# Danio rerio Large ribosomal subunit protein mL53 (mrpl53)

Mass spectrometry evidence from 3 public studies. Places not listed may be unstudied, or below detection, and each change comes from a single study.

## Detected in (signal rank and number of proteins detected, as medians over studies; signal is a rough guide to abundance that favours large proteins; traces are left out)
embryo  no. 2000 of 3800 (1 study)
liver  no. 3100 of 5200 (1 study)
larval trunk  no. 4000 of 5700 (1 study)